## Tb927.7.5340, cAMP response protein 3 in Trypanosoma brucei

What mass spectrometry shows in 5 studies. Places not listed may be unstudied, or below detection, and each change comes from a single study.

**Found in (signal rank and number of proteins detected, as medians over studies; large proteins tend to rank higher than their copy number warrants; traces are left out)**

* cultured cells  rank 790 of 3700 (4 studies, 600 to 870)
* bloodstream form  rank 1400 of 3900 (1 study)

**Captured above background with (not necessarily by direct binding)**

* anti-GFP pull-downs from Trypanosoma brucei AnTat 1.1E bloodstream forms; CARP3-YFP pull-down vs wild-type control pull-down: 9800-fold (n=2)
* streptavidin pull-downs from Trypanosoma brucei bloodstream forms; CARP3-BirA* proximity labelling vs control: 220-fold (n=3)
* anti-GFP pull-downs from Trypanosoma brucei AnTat 1.1E procyclic forms; CARP3-YFP pull-down vs wild-type control pull-down: quantified only in PCF CARP3-YFP (n=2)